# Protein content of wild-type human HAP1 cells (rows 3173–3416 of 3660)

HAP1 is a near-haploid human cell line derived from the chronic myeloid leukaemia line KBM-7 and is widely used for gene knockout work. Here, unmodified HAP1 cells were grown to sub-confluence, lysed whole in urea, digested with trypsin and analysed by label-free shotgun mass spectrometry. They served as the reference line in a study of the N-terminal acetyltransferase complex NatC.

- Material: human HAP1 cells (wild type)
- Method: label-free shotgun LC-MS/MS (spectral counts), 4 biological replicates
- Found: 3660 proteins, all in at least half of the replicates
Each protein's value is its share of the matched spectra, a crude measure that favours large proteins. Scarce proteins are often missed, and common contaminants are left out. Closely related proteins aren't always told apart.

gene	protein	amount (ppm)
TIMM10	Mitochondrial import inner membrane translocase subunit Tim10	31
HPCAL1/NCALD/HPCA	Hippocalcin-like protein 1	31
ENY2	Transcription and mRNA export factor ENY2	31
ATAD2B	ATPase family AAA domain-containing protein 2B	31
ROMO1	Reactive oxygen species modulator 1	31
WDR76	WD repeat-containing protein 76	31
NT5C3A	Cytosolic 5'-nucleotidase 3A	31
UQCR10	Cytochrome b-c1 complex subunit 9	31
CDCA5	Sororin	31
NDUFB3	NADH dehydrogenase [ubiquinone] 1 beta subcomplex subunit 3	31
PHKA1	Phosphorylase b kinase regulatory subunit alpha, skeletal muscle isoform	31
VPS13A	Intermembrane lipid transfer protein VPS13A	31
ZCRB1	Zinc finger CCHC-type and RNA-binding motif-containing protein 1	31
FLII	Protein flightless-1 homolog	31
KRTCAP2	Dolichyl-diphosphooligosaccharide--protein glycosyltransferase subunit KCP2	31
HSP90AB4P	Putative heat shock protein HSP 90-beta 4	31
EIF2D	Eukaryotic translation initiation factor 2D	31
SEC24A	Protein transport protein Sec24A	31
KAT8	Histone acetyltransferase KAT8	31
HERC1	Probable E3 ubiquitin-protein ligase HERC1	31
REXO2	Oligoribonuclease, mitochondrial	31
SEC23IP	SEC23-interacting protein	31
COX6A1	Cytochrome c oxidase subunit 6A1, mitochondrial	31
TCAF1	TRPM8 channel-associated factor 1	31
KNTC1	Kinetochore-associated protein 1	31
PPP1R9B	Neurabin-2	31
SELENOI	Ethanolaminephosphotransferase 1	31
COX7C	Cytochrome c oxidase subunit 7C, mitochondrial	31
NDUFAF5	Arginine-hydroxylase NDUFAF5, mitochondrial	31
TIMM10B	Mitochondrial import inner membrane translocase subunit Tim10 B	31
P3H3	Prolyl 3-hydroxylase 3	31
GADD45GIP1	Large ribosomal subunit protein mL64	31
PTGFRN	Prostaglandin F2 receptor negative regulator	31
UTP11	Probable U3 small nucleolar RNA-associated protein 11	31
ARRB2	Beta-arrestin-2	31
HIKESHI	Protein Hikeshi	31
SUV39H1	Histone-lysine N-methyltransferase SUV39H1	31
TMEM38B	Trimeric intracellular cation channel type B	31
FXN	Frataxin, mitochondrial	31
LAMTOR1	Ragulator complex protein LAMTOR1	31
CENPK	Centromere protein K	31
PIP4K2A	Phosphatidylinositol 5-phosphate 4-kinase type-2 alpha	31
CSNK1G2/CSNK1G1/CSNK1G3	Casein kinase I isoform gamma-2	31
SPRYD4	SPRY domain-containing protein 4	31
MRPS18A	Large ribosomal subunit protein mL66	31
RAI14	Ankycorbin	31
COX7A2	Cytochrome c oxidase subunit 7A2, mitochondrial	31
TEAD1/TEAD4/TEAD2/…	Transcriptional enhancer factor TEF-1	31
COX20	Cytochrome c oxidase assembly protein COX20, mitochondrial	31
MICU1	Calcium uptake protein 1, mitochondrial	31
SCOC	Short coiled-coil protein	31
PLEKHG3	Pleckstrin homology domain-containing family G member 3	31
RAB9A	Ras-related protein Rab-9A	31
EMC6	ER membrane protein complex subunit 6	31
MTG1	Mitochondrial ribosome-associated GTPase 1	31
INSR	Insulin receptor	31
PSME3IP1	PSME3-interacting protein	31
MRPS15	Small ribosomal subunit protein uS15m	31
MAPK14	Mitogen-activated protein kinase 14	31
MRPL20	Large ribosomal subunit protein bL20m	31
CDK5RAP3	CDK5 regulatory subunit-associated protein 3	31
SEMA6A	Semaphorin-6A	31
PCYT2	Ethanolamine-phosphate cytidylyltransferase	31
MYADM	Myeloid-associated differentiation marker	31
MED11	Mediator of RNA polymerase II transcription subunit 11	31
CAND2	Cullin-associated NEDD8-dissociated protein 2	31
ATP6V1C1	V-type proton ATPase subunit C 1	31
PXMP2	Peroxisomal membrane protein 2	31
AMFR	E3 ubiquitin-protein ligase AMFR	31
WDR6	tRNA (34-2'-O)-methyltransferase regulator WDR6	31
SNCA/SNCB	Alpha-synuclein	31
SPATS2	Spermatogenesis-associated serine-rich protein 2	31
POLD3	DNA polymerase delta subunit 3	31
TUBGCP6	Gamma-tubulin complex component 6	31
VPS13C	Intermembrane lipid transfer protein VPS13C	31
ARIH1	E3 ubiquitin-protein ligase ARIH1	31
CGNL1	Cingulin-like protein 1	31
GLE1	mRNA export factor GLE1	31
WASHC4	WASH complex subunit 4	31
MAD2L1	Mitotic spindle assembly checkpoint protein MAD2A	31
LUZP1	Leucine zipper protein 1	31
WFS1	Wolframin	31
BCKDK	Branched-chain alpha-ketoacid dehydrogenase kinase	31
ZNF664	Zinc finger protein 664	31
DERL1	Derlin-1	31
FLNC	Filamin-C	31
XIAP	E3 ubiquitin-protein ligase XIAP	31
FOXP4	Forkhead box protein P4	31
SMN1	Survival motor neuron protein	31
CCNDBP1	Cyclin-D1-binding protein 1	31
SLMAP	Sarcolemmal membrane-associated protein	31
SLC35E1	Solute carrier family 35 member E1	31
JAK1	Tyrosine-protein kinase JAK1	31
PCDHB6	Protocadherin beta-6	31
MOB4	MOB-like protein phocein	31
CLASP1	CLIP-associating protein 1	31
MPDU1	Mannose-P-dolichol utilization defect 1 protein	31
ATP6V0A1	V-type proton ATPase 116 kDa subunit a 1	31
MTF2	Metal-response element-binding transcription factor 2	31
TAF4	Transcription initiation factor TFIID subunit 4	31
KDM5A	Lysine-specific demethylase 5A	31
AP2S1	AP-2 complex subunit sigma	31
IGFBP2	Insulin-like growth factor-binding protein 2	31
MRPL17	Large ribosomal subunit protein bL17m	31
ARHGAP1	Rho GTPase-activating protein 1	31
CCDC12	Coiled-coil domain-containing protein 12	31
ELF2	ETS-related transcription factor Elf-2	31
EXD2	Exonuclease 3'-5' domain-containing protein 2	31
PCM1	Pericentriolar material 1 protein	31
HEBP1	Heme-binding protein 1	31
TAF6	Transcription initiation factor TFIID subunit 6	31
MFN1	Mitofusin-1	31
GOLGA3	Golgin subfamily A member 3	31
CLK3	Dual specificity protein kinase CLK3	31
LYPLAL1	Lysophospholipase-like protein 1	31
PATZ1	POZ-, AT hook-, and zinc finger-containing protein 1	31
VPS45	Vacuolar protein sorting-associated protein 45	31
CRLF3	Cytokine receptor-like factor 3	31
MORF4L2	Mortality factor 4-like protein 2	31
SRSF8	Serine/arginine-rich splicing factor 8	31
DHRS4L2	Dehydrogenase/reductase SDR family member 4-like 2	31
CFAP298	Cilia- and flagella-associated protein 298	31
NDUFB6/FBXO33	NADH dehydrogenase [ubiquinone] 1 beta subcomplex subunit 6	31
RAB23	Ras-related protein Rab-23	31
SDR39U1	Epimerase family protein SDR39U1	31
FBN2	Fibrillin-2	31
PXMP4	Peroxisomal membrane protein 4	31
FN1	Fibronectin	31
SRP19	Signal recognition particle 19 kDa protein	31
WRN	Bifunctional 3'-5' exonuclease/ATP-dependent helicase WRN	31
SLC5A6	Sodium-dependent multivitamin transporter	31
SLC26A2	Sulfate transporter	31
SELENOH	Selenoprotein H	31
DGLUCY	D-glutamate cyclase, mitochondrial	31
PRKAG1	5'-AMP-activated protein kinase subunit gamma-1	31
UBLCP1	Ubiquitin-like domain-containing CTD phosphatase 1	31
TCF20	Transcription factor 20	31
GSTK1	Glutathione S-transferase kappa 1	31
TOR1A	Torsin-1A	31
BICD2	Protein bicaudal D homolog 2	31
BAZ2B	Bromodomain adjacent to zinc finger domain protein 2B	31
LYRM7	Complex III assembly factor LYRM7	31
RBFA	Putative ribosome-binding factor A, mitochondrial	31
CENPX	Centromere protein X	31
COA3	Cytochrome c oxidase assembly factor 3 homolog, mitochondrial	31
PLOD2	Procollagen-lysine,2-oxoglutarate 5-dioxygenase 2	31
CEP41	Centrosomal protein of 41 kDa	31
SLC35F6	Solute carrier family 35 member F6	31
CNOT7	CCR4-NOT transcription complex subunit 7	31
SUPT4H1	Transcription elongation factor SPT4	30
TMEM209	Transmembrane protein 209	30
ING5	Inhibitor of growth protein 5	30
ANKRD11	Ankyrin repeat domain-containing protein 11	30
EMC7	Endoplasmic reticulum membrane protein complex subunit 7	30
EXOSC1	Exosome complex component CSL4	30
SNRNP27	U4/U6.U5 small nuclear ribonucleoprotein 27 kDa protein	30
COPS9	COP9 signalosome complex subunit 9	30
TRAM1	Translocating chain-associated membrane protein 1	30
NUDCD3	NudC domain-containing protein 3	30
DMD	Dystrophin	30
CRNKL1	Crooked neck-like protein 1	30
RRAS2	Ras-related protein R-Ras2	30
RPAP3	RNA polymerase II-associated protein 3	30
DMAP1	DNA methyltransferase 1-associated protein 1	30
COA4	Cytochrome c oxidase assembly factor 4 homolog, mitochondrial	30
METTL16	RNA N(6)-adenosine-methyltransferase METTL16	30
NUDT19	Acyl-coenzyme A diphosphatase NUDT19	30
INTS12	Integrator complex subunit 12	30
CDK8/CDK19	Cyclin-dependent kinase 8	30
ARHGEF2	Rho guanine nucleotide exchange factor 2	30
TRIR	Telomerase RNA component interacting RNase	30
RAP2B	Ras-related protein Rap-2b	30
PIGK	GPI-anchor transamidase	30
BUD23	18S rRNA (guanine-N(7))-methyltransferase	30
BCKDHB	2-oxoisovalerate dehydrogenase subunit beta, mitochondrial	30
HMGXB4	HMG domain-containing protein 4	30
STX2	Syntaxin-2	30
NFIC/NFIA	Nuclear factor 1 C-type	30
POMK	Protein O-mannose kinase	30
MVK	Mevalonate kinase	30
GHITM	Growth hormone-inducible transmembrane protein	30
TK1	Thymidine kinase, cytosolic	30
MLST8	Target of rapamycin complex subunit LST8	30
RABL6	Rab-like protein 6	30
INTS7	Integrator complex subunit 7	30
WDR48	WD repeat-containing protein 48	30
KRAS	GTPase KRas	30
GSK3B	Glycogen synthase kinase-3 beta	30
SFSWAP	Splicing factor, suppressor of white-apricot homolog	30
DCP1A	mRNA-decapping enzyme 1A	30
NEPRO	Nucleolus and neural progenitor protein	30
VAMP7	Vesicle-associated membrane protein 7	30
CTNNAL1	Alpha-catulin	30
INPP5F	Phosphatidylinositide phosphatase SAC2	30
RCC1L	RCC1-like G exchanging factor-like protein	30
ANLN	Anillin	30
GINS4	DNA replication complex GINS protein SLD5	30
NUDT1	Oxidized purine nucleoside triphosphate hydrolase	30
ARG2	Arginase-2, mitochondrial	30
INPP5B	Type II inositol 1,4,5-trisphosphate 5-phosphatase	30
KEAP1	Kelch-like ECH-associated protein 1	30
ATP5IF1	ATPase inhibitor, mitochondrial	30
DHRS3	Short-chain dehydrogenase/reductase 3	30
FHOD1	FH1/FH2 domain-containing protein 1	30
CNOT11	CCR4-NOT transcription complex subunit 11	30
TMEM205	Transmembrane protein 205	30
DHRS7B	Dehydrogenase/reductase SDR family member 7B	29
CSNK1E	Casein kinase I isoform epsilon	29
BMI1	Polycomb complex protein BMI-1	29
NSMCE2	E3 SUMO-protein ligase NSE2	29
MCAT	Malonyl-CoA-acyl carrier protein transacylase, mitochondrial	29
RBMXL1	RNA binding motif protein, X-linked-like-1	29
TRMT5	tRNA (guanine(37)-N(1))-methyltransferase	29
FLVCR1	Choline/ethanolamine transporter FLVCR1	29
PPP1R2/PPP1R2B	Protein phosphatase inhibitor 2	29
MAD1L1	Mitotic spindle assembly checkpoint protein MAD1	29
PEF1	Peflin	29
PTDSS1	Phosphatidylserine synthase 1	29
UBAC2	Ubiquitin-associated domain-containing protein 2	29
SAP30	Histone deacetylase complex subunit SAP30	29
PAK4	Serine/threonine-protein kinase PAK 4	29
VPS28	Vacuolar protein sorting-associated protein 28 homolog	29
CDC42EP4	Cdc42 effector protein 4	29
GAN	Gigaxonin	29
C8orf82	UPF0598 protein C8orf82	29
GMPR2	GMP reductase 2	29
DTD1	D-aminoacyl-tRNA deacylase 1	29
STXBP1	Syntaxin-binding protein 1	29
MAIP1	m-AAA protease-interacting protein 1, mitochondrial	29
HMG20A	High mobility group protein 20A	29
DRAP1	Dr1-associated corepressor	29
TMEM201	Transmembrane protein 201	29
MRPS14	Small ribosomal subunit protein uS14m	29
MXRA7	Matrix-remodeling-associated protein 7	29
NFYC	Nuclear transcription factor Y subunit gamma	29
THYN1	Thymocyte nuclear protein 1	29
GTF2H2/GTF2H2C	General transcription factor IIH subunit 2	29
MED12L/MED12	Mediator of RNA polymerase II transcription subunit 12-like protein	29
TMCO1	Calcium load-activated calcium channel	29
PALM	Paralemmin-1	29
MTIF2	Translation initiation factor IF-2, mitochondrial	29
SMC6	Structural maintenance of chromosomes protein 6	29
ACP6	Lysophosphatidic acid phosphatase type 6	29
TMEM161A	Transmembrane protein 161A	29